MAP1LC3A (Macaca fascicularis brain cDNA clone: QflA-18737, similar to human microtubule-associated protein 1 light chain 3 alpha(MAP1LC3A), transcript variant 1, mRNA, RefSeq: NM_032514.2), Macaca fascicularis [I7GLL6]

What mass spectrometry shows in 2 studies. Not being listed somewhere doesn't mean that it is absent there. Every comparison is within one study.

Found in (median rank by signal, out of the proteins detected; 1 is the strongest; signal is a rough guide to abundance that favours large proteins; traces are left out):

  cerebral cortex: rank 740 of 5300 (1 study)
  spinal cord: rank 930 of 5200 (1 study)

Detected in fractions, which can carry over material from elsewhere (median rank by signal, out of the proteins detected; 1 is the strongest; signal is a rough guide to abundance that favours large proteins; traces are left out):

  cerebral cortex, synaptosomes: rank 270 of 7900 (1 study)